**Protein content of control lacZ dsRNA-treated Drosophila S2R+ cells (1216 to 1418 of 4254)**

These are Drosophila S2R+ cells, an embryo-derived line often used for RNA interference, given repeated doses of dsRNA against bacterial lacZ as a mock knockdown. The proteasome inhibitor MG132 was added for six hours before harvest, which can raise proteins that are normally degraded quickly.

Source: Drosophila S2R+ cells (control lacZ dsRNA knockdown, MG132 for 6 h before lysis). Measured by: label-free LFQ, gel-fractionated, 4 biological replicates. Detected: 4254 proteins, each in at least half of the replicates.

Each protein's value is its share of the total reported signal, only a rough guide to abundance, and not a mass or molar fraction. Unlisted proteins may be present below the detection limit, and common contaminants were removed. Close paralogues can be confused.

Gene name,Accession,Protein name,Amount (%)
gek,Q9W1B0,Serine/threonine-protein kinase Genghis Khan,0.013
Npl4,Q9VBP9,Nuclear protein localization protein 4 homolog,0.013
RanBP3,A0A0B4KGQ0,"Ran binding protein 3, isoform B",0.013
His2B,P02283,Histone H2B,0.013
Ero1L,Q9V3A6,Ero1-like protein,0.013
Cdc42,P40793,Cdc42 homolog,0.013
Prosbeta1,A0AQH0,Proteasome subunit beta type,0.013
Slh,Q24179,Protein sly1 homolog,0.013
g,P54362,AP-3 complex subunit delta,0.013
CG5044-RB,Q960K8,"3-hydroxyisobutyryl-CoA hydrolase, mitochondrial",0.013
RfC4,P53034,Replication factor C subunit 2,0.013
hfp,Q8T6B9,Poly(U)-binding-splicing factor hfp,0.013
Sec8,Q9VNH6,Exocyst complex component 4,0.013
Nipsnap,Q9VXK0,Protein NipSnap,0.013
CG7483,Q9VHS8,Eukaryotic initiation factor 4A-III,0.013
eIF2B-beta,O76863,EG:100G10.3 protein,0.013
Ack-like,Q9I7F7,Activated Cdc42 kinase-like,0.013
Elp4,Q9VMQ7,Elongator complex protein 4,0.013
lic,O62602,Licorne,0.013
Rep,Q9V8W3,Rab proteins geranylgeranyltransferase component A,0.013
AOX1,Q9VF53,Aldehyde oxidase 1,0.013
IntS3,Q7PLS8,Integrator complex subunit 3,0.013
mago,P49028,Protein mago nashi,0.013
CG1983,Q9VA97,"CG1983, isoform A",0.013
brn,Q24157,"Beta-1,3-galactosyltransferase brn",0.013
l(1)G0320,Q9W335,Translocon-associated protein subunit alpha,0.013
Dmel\CG6195,Q9VDV2,AT06125p,0.013
Dg,Q8WR08,Dystroglycan type I,0.013
dor,Q24314,Vacuolar protein sorting-associated protein 18 homolog,0.013
Sac1,Q9W0I6,Phosphatidylinositol-3-phosphatase SAC1,0.013
Impbeta11,Q7K0Q2,Importin beta11,0.013
SdhB,P21914,"Succinate dehydrogenase [ubiquinone] iron-sulfur subunit, mitochondrial",0.013
CG11857,A0A140SRF8,"Uncharacterized protein, isoform C",0.013
Vha16-1,P23380,V-type proton ATPase 16 kDa proteolipid subunit c,0.013
mtd,Q7KNC5,Oxidation resistance protein 1,0.013
Usp47,Q24574,Ubiquitin carboxyl-terminal hydrolase 47,0.013
CG11577,Q9VVW7,Canopy b,0.013
RfC38,Q9U9Q1,"Replication factor C 38kD subunit, isoform A",0.013
casp,A0A0B4LFH2,"Caspar, isoform C",0.013
Dph5,Q8IN02,diphthine methyl ester synthase,0.013
MCTS1,Q9W445,Malignant T-cell-amplified sequence 1 homolog,0.013
Mekk1,Q8MSQ4,"Mekk1, isoform B",0.012
CG10802,M9PGD7,"Uncharacterized protein, isoform B",0.012
Abp1,Q9VU84,Drebrin-like protein,0.012
gammaSnap1,Q9U6R9,Gamma-soluble NSF attachment protein,0.012
HBS1,Q9W074,Protein HBS1,0.012
Coq6,Q9VMQ5,"Ubiquinone biosynthesis monooxygenase COQ6, mitochondrial",0.012
mbf1,Q9XZ03,Multiprotein Bridging Factor 1,0.012
CkIalpha,P54367,Casein kinase I isoform alpha,0.012
tst,Q9VCH8,LD23303p,0.012
Akt,Q8INB9,RAC serine/threonine-protein kinase,0.012
Jra,P18289,Transcription factor Jra,0.012
Rab3-GAP,Q9VKB9,Rab3 GTPase-activating protein non-catalytic subunit,0.012
CG5521,Q9VB98,Probable Rho GTPase-activating protein CG5521,0.012
eIF4G2,Q9VCH1,"Eukaryotic translation initiation factor 4G2, isoform A",0.012
RNaseZ,Q8MKW7,"Ribonuclease Z, mitochondrial",0.012
NO66,Q7K4H4,Bifunctional lysine-specific demethylase and histidyl-hydroxylase NO66,0.012
ZAP3,Q9W2Y5,"ZAP3, isoform C",0.012
Dmel\CG10413,Q9VJ75,Solute carrier family 12 member 9,0.012
ND-75,Q94511,"NADH-ubiquinone oxidoreductase 75 kDa subunit, mitochondrial",0.012
Dmel\CG7800,Q9VHV3,FI02011p,0.012
dos,Q9VZZ9,Protein daughter of sevenless,0.012
Dmel\CG3663,Q9W127,Isochorismatase domain-containing protein 1,0.012
RhoGAP15B,Q0KHR5,"Rho GTPase activating protein at 15B, isoform B",0.012
CG4300,Q9VTW1,"CG4300, isoform B",0.012
Acat1,Q9W3N9,"Acetyl-CoA acetyltransferase 1, isoform A",0.012
cni,P49858,Protein cornichon,0.012
Dmel\CG17593,Q9VQR9,PAT complex subunit CCDC47,0.012
Nup107,Q9V466,Nuclear pore complex protein Nup107,0.012
ca,Q9VAG5,"Claret, isoform A",0.012
Pgant7,Q8MV48,N-acetylgalactosaminyltransferase 7,0.012
Vha100-2,Q9VE75,V-type proton ATPase subunit a,0.012
Spn55B,Q7JV69,SD11922p,0.012
CG7272,Q9VUN8,Sugar transporter SWEET,0.012
CG34408-RA,B7Z138,"Uncharacterized protein, isoform D",0.012
Rho1,P48148,Ras-like GTP-binding protein Rho1,0.012
Alg-2,A8Y589,Apoptosis-linked gene-2,0.012
CG4751,Q9VKJ1,MPN domain-containing protein CG4751,0.012
Mrp4,Q9VGM1,Multidrug resistance protein 4 ortholog,0.012
Chro,Q86BS3,"Chromator, isoform A",0.012
pit,Q9VD51,Probable ATP-dependent RNA helicase pitchoune,0.012
Srp54k,Q9V3D9,Signal recognition particle 54 kDa protein,0.012
cmet,M9PFL9,"CENP-meta, isoform F",0.012
Shark,Q24145,Tyrosine-protein kinase Shark,0.012
Arl2,Q06849,ADP-ribosylation factor-like protein 2,0.012
U4-U6-60K,Q9VVI0,SD09427p,0.012
Mettl1,O77263,tRNA (guanine-N(7)-)-methyltransferase,0.012
l(1)G0289,Q9W2V9,LD40707p,0.012
Tnpo,Q9VRV8,Transportin-1,0.012
Larp4B,Q9I7T7,La-related protein Larp4B,0.012
beg,Q8T3L6,"Probable malonyl-CoA-acyl carrier protein transacylase, mitochondrial",0.012
Alg11,Q9VP06,"GDP-Man:Man(3)GlcNAc(2)-PP-Dol alpha-1,2-mannosyltransferase",0.012
CG7441-RA,Q9VVL8,"CG7441, isoform A",0.012
Shc,Q9V3C8,DShc protein,0.012
Dmel\CG3520,Q9W1Q5,FI21439p1,0.012
Dmel\CG15784,Q9W4C1,IP13321p,0.012
CG14715,Q9VGK3,Peptidyl-prolyl cis-trans isomerase,0.012
His2A,P84051,Histone H2A,0.012
CG8306,Q960W6,Putative fatty acyl-CoA reductase CG8306,0.012
svr,P42787,Carboxypeptidase D,0.012
kuk,Q8SX89,"Kugelkern, isoform A",0.012
CG1513-RA,A1Z814,Oxysterol-binding protein,0.012
Letm1,P91927,Mitochondrial proton/calcium exchanger protein,0.012
Dmel\CG11961,Q4U2G8,FXNA-like protease,0.012
CG9947-RA,Q9VXG0,"CG9947, isoform A",0.012
Klp3A,Q9XZ29,EG:BACR25B3.9 protein,0.012
Art1,Q9VGW7,Arginine methyltransferase 1,0.012
Pkn,A1Z7T0,Serine/threonine-protein kinase N,0.012
Torsin,O77277,Torsin-like protein,0.011
RpS10a,Q9VB14,Small ribosomal subunit protein eS10A,0.011
mre11,Q9XYZ4,Endo/exonuclease Mre11,0.011
eIF4E1,P48598,Eukaryotic translation initiation factor 4E1,0.011
ImpL2,Q09024,Neural/ectodermal development factor IMP-L2,0.011
alpha-Man-Ia,P53624,"Mannosyl-oligosaccharide alpha-1,2-mannosidase IA",0.011
Dph2,Q9VFE9,2-(3-amino-3-carboxypropyl)histidine synthase subunit 2,0.011
CG7611,Q7K0L4,WD repeat-containing protein 26 homolog,0.011
Acn,Q9VJ12,"Acinus, isoform A",0.011
Mtch,Q9V3Y4,LD43650p,0.011
Bap60,Q9VYG2,Brahma-associated protein of 60 kDa,0.011
dia,P48608,Protein diaphanous,0.011
Act5C,P10987,Actin-5C,0.011
Edem1,Q7JUF8,"alpha-1,2-Mannosidase",0.011
CG30493;CG30496;l(2)08492,Q7JRC9,RE73310p,0.011
gfzf,Q6NP69,GST-containing FLYWCH zinc-finger protein,0.011
Dip-C,Q9VG79,"Dipeptidase C, isoform A",0.011
Tsr1,Q9VP47,Pre-rRNA-processing protein TSR1 homolog,0.011
Srp72,Q9VDK7,Signal recognition particle subunit SRP72,0.011
PIG-S,Q9VC10,"Phosphatidylinositol glycan anchor biosynthesis, class S ortholog",0.011
Cpsf100,Q9V3D6,Probable cleavage and polyadenylation specificity factor subunit 2,0.011
CG43367,M9MRV7,"Uncharacterized protein, isoform C",0.011
SNF4Agamma,Q9VDD2,LD22662p,0.011
aPKC,A1Z9X0,Atypical protein kinase C,0.011
LRR,E1JGZ8,"Leucine-rich repeat, isoform C",0.011
nonC,Q70PP2,Serine/threonine-protein kinase Smg1,0.011
HmgZ,Q06943,High mobility group protein Z,0.011
CG7556,Q9VWL4,"CG7556, isoform A",0.011
nesd,Q9VIP0,Protein nessun dorma,0.011
cnn,P54623,Centrosomin,0.011
ps,A0A0B4KGY6,RNA-binding protein Pasilla,0.011
Dlic,Q9VZ20,"Dynein light intermediate chain, isoform A",0.011
Dmel\CG1309,Q9VZF1,GH07444p,0.011
Cyt-b5,Q9V4N3,Cytochrome b5,0.011
Elp2,Q7K4B3,Elongator complex protein 2,0.011
Bdbt,Q9VDE4,Protein Bride of doubletime,0.011
Cyt-c1,Q9VRL0,"Cytochrome c1, isoform A",0.011
fbl,Q9VPG5,"Fumble, isoform B",0.011
GCS2beta,Q9VJD1,"Glucosidase 2 beta subunit, isoform A",0.011
LSm3,Q8IMX8,U6 snRNA-associated Sm-like protein LSm3,0.011
PI4KIIIalpha,Q9W4X4,"Phosphatidylinositol 4-kinase III alpha, isoform C",0.011
mad2,Q9VRQ2,Mitotic spindle assembly checkpoint protein MAD2A,0.011
nonA,Q04047,Protein no-on-transient A,0.011
HSP20,Q9VYT5,NudC domain-containing protein 1,0.011
Rala,P48555,Ras-related protein Ral-a,0.011
Uck,Q9VC99,Uridine-cytidine kinase,0.011
Rev1,Q9W0P2,DNA repair protein Rev1,0.011
Gmd,Q9VMW9,"GDP-mannose 4,6 dehydratase",0.011
CG13096,Q9VLK2,Ribosomal L1 domain-containing protein CG13096,0.011
Atg3,Q9VVS6,Autophagy-related protein 3,0.011
Dmel\CG8043,Q9VHN4,GH14121p,0.011
mtgo,Q9VJJ8,LD30602p,0.011
Dmel\CG11883,Q8T008,LD42374p,0.011
SPoCk,Q9VNR2,Calcium-transporting ATPase,0.011
Rab8,O18338,LD44762p,0.011
Hibadh,Q9V8M5,"3-hydroxyisobutyrate dehydrogenase, mitochondrial",0.011
Nmd3,O46050,EG:152A3.1 protein,0.011
CG3702,Q9VQX6,"CG3702, isoform A",0.011
Dmel\CG11444,Q9W4J4,GM14292p,0.011
Prosbeta5,Q7K148,Proteasome subunit beta type,0.011
Ras64B,P04388,Ras-like protein 2,0.011
CG9705,Q9VVA0,Cold shock domain-containing protein CG9705,0.011
Rip11,X2JL40,"Rab11 interacting protein, isoform D",0.011
wol,Q9VLQ1,Dolichyl-phosphate beta-glucosyltransferase,0.01
botv,Q9XZ08,Exostosin-3,0.01
sip2,Q9VM57,"Septin interacting protein 2, isoform A",0.01
wuho,Q9W415,tRNA (guanine-N(7)-)-methyltransferase non-catalytic subunit wuho,0.01
spg,B7Z0R2,"Sponge, isoform D",0.01
pod1,Q9W3W1,Coronin,0.01
Ziz,M9PF31,"Zizimin ortholog, isoform I",0.01
eIF2B-delta,Q0E8X6,"eIF2B-delta, isoform B",0.01
Kap-alpha1,O76521,Importin subunit alpha,0.01
Dgp-1,Q0E931,"Dgp-1, isoform A",0.01
mora,Q9VCC0,Cysteine and histidine-rich domain-containing protein morgana,0.01
Trax,Q9VF77,FI16517p1,0.01
twf,Q9VFM9,Twinfilin,0.01
pyd3,Q9VI04,Beta-alanine synthase,0.01
CG8810,A1Z933,GEO02273p1,0.01
fray,Q7KSD3,"Frayed, isoform A",0.01
krz,Q9V393,Kurtz arrestin,0.01
flw,P48462,Serine/threonine-protein phosphatase beta isoform,0.01
crn,P17886,Protein crooked neck,0.01
Tcs3,Q9VV41,Probable tRNA N6-adenosine threonylcarbamoyltransferase,0.01
GstO1,Q9VSL6,Glutathione S transferase O1,0.01
RPA3,Q9VYW3,GEO08380p1,0.01
SKI3,Q6NNB2,LP07472p,0.01
Rtf1,Q9W261,RNA polymerase-associated protein Rtf1,0.01
CG8414,A1ZA92,Polynucleotide 5'-hydroxyl-kinase NOL9,0.01
pch2,Q8SX76,LD24646p,0.01
nero,Q9V9U4,Deoxyhypusine hydroxylase,0.01
CG32281,Q8IRE4,tRNA (guanine(37)-N(1))-methyltransferase,0.01
Zasp52,A1ZA47,PDZ and LIM domain protein Zasp,0.01
CG32486,Q9VZV5,Zinc finger TRAF-type-containing protein 1 homolog,0.01
Zpr1,Q9W379,Zinc finger protein ZPR1,0.01
tral,M9PF14,"Trailer hitch, isoform C",0.0099